Leucine-rich repeat-containing protein 37A2 (LRRC37A2), Homo sapiens [A6NM11]

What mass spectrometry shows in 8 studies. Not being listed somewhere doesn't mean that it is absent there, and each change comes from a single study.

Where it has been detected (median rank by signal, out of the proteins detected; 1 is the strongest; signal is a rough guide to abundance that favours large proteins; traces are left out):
sperm; no. 240 of 2300 (7 studies, 49 to 2600)

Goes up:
day 70 vs day 0 of differentiation [human cerebral organoids derived from stem cells]: 1.6-fold (n=4)
day 120 vs day 0 of differentiation [human cerebral organoids derived from stem cells]: 1.7-fold (n=4)